## Saccharomyces cerevisiae TIF35 Eukaryotic translation initiation factor 3 subunit G

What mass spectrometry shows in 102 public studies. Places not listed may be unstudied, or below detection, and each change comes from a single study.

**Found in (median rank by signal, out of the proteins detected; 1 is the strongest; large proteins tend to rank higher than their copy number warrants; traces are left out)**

• cultured cells  #490 of 2800 (94 studies, middle half 400 to 660)
• colonies  #760 of 2500 (1 study)
• meiotic cells  #1000 of 2600 (1 study)

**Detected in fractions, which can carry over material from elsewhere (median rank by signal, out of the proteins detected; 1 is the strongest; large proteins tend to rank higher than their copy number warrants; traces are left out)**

• cultured cells, 78,000 g pellet  #200 of 2800 (1 study)
• cultured cells, nucleus  #240 of 3300 (1 study)
• cultured cells, polysome fraction F3  #150 of 840 (1 study)
• cultured cells, polysome fraction F2 (disomes)  #160 of 920 (1 study)
• cultured cells, polysome fraction F4  #160 of 810 (1 study)
• cultured cells, heavy polysome fraction F5  #160 of 680 (1 study)
• cultured cells, 24,000 g pellet  #390 of 3400 (1 study)
• cultured cells, monosome fraction F1  #220 of 1000 (1 study)
• cultured cells, cytosol  #360 of 2600 (1 study)
• cultured cells, soluble fraction  #390 of 2700 (3 studies, 380 to 430)
• cultured cells, insoluble fraction  #420 of 3000 (2 studies, 360 to 490)
• cultured cells, crude membranes  #490 of 3500 (1 study)
• cultured cells, ribosomes  #390 of 1900 (1 study)
• cultured cells, 1,000 g pellet  #650 of 3900 (1 study)
• cultured cells, 12,000 g pellet  #650 of 3600 (1 study)
• cultured cells, ER membranes, Rtn1 immunoisolation  #580 of 2300 (1 study)
• cultured cells, 3,000 g pellet  #840 of 3900 (1 study)
• cultured cells, ER membranes, Elo3 immunoisolation  #630 of 2100 (1 study)
• cultured cells, 6,000 g pellet  #990 of 4000 (1 study)
• cultured cells, mitochondria  #1200 of 4100 (1 study)

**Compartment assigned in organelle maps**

• cytosol  yeast cells

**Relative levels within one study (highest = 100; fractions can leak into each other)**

• fractions of cultured cells: crude membranes 100, whole 89, ER membranes, Rtn1 immunoisolation 57, carbonate-washed membranes 38
• fractions of cultured cells: 78,000 g pellet 100, cytosol 45, 24,000 g pellet 35, 1,000 g pellet 29, down to 6,000 g pellet 15

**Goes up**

• 2 h recovery vs YPE growth, wild type, in Saccharomyces cerevisiae cells: 1.5-fold (n=3)

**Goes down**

• tunicamycin (4 h) vs untreated, in wild-type Saccharomyces cerevisiae cells grown in SCD medium: 2-fold (n=4)
• tunicamycin (4 h) vs untreated, in rpn4 deletion cells, in wild-type Saccharomyces cerevisiae cells grown in SCD medium: 1.5-fold (n=4)
• 46 °C for 10 min vs 25 °C, in soluble fraction of Saccharomyces cerevisiae cultures: 2.1-fold (n=3)
• 46 °C for 30 min vs 25 °C, in soluble fraction of Saccharomyces cerevisiae cultures: 4.6-fold (n=3)
• nitrogen limitation (C/N 30) vs carbon limitation, in Saccharomyces cerevisiae chemostat cultures at dilution rate 0.2 per hour: 1.4-fold (n=2)
• nitrogen limitation (C/N 50) vs carbon limitation, in Saccharomyces cerevisiae chemostat cultures at dilution rate 0.2 per hour: 1.4-fold (n=2)
• ethanol vs glucose as carbon source, wild type, in Saccharomyces cerevisiae cells: 1.7-fold (n=4)

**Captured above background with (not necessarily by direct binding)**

• Taf2-Flag pull-down vs untagged strain, in anti-FLAG pull-downs from Saccharomyces cerevisiae cells: 2.4-fold (n=3)
• GFP-Atg11 pull-down vs GFP alone, in anti-GFP pull-downs from phosphate-starved Saccharomyces cerevisiae cells: 5.8-fold (n=4)
• V5-Pdr3 pull-down vs untagged control, both under import stress, in anti-V5 pull-downs of V5-Pdr3 from W303 yeast cells vs anti-V5 pull-downs from W303 yeast cells (no V5 tag control): 2.6-fold (n=2)

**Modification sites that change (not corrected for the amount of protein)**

• S159 phosphorylation (Q04067): nitrogen starvation vs exponential growth, wild type, in Saccharomyces cerevisiae wild-type cells grown in synthetic dextrose complete medium: 1.7-fold lower (n=6)
• S168 phosphorylation (Q04067): 8 days of starvation vs exponential growth, both untreated, in Saccharomyces cerevisiae cells grown in SD medium: quantified only in day 8 untreated (n=3)
• S177 phosphorylation (Q04067): rapamycin for 1 h vs untreated, in npr1 deletion cells, in Saccharomyces cerevisiae cells grown in synthetic dextrose complete medium: 2-fold higher (n=3)
• S177 phosphorylation (Q04067): nitrogen starvation vs exponential growth, wild type, in Saccharomyces cerevisiae wild-type cells grown in synthetic dextrose complete medium: 1.9-fold higher (n=6)
• S178 phosphorylation (Q04067): rapamycin for 1 h vs untreated, in npr1 deletion cells, in Saccharomyces cerevisiae cells grown in synthetic dextrose complete medium: 1.9-fold higher (n=3)
• S60 phosphorylation (Q04067): nitrogen starvation vs exponential growth, wild type, in Saccharomyces cerevisiae wild-type cells grown in synthetic dextrose complete medium: 1.7-fold lower (n=6)
• S60 and/or S64 phosphorylation (Q04067): 8 days of starvation vs exponential growth, both untreated, in Saccharomyces cerevisiae cells grown in SD medium: quantified only in day 8 untreated (n=3)
• S60 and/or S64 phosphorylation (Q04067): heat shock vs exponential growth, both untreated, in Saccharomyces cerevisiae cells grown in SD medium: quantified only in heat shock untreated (n=3)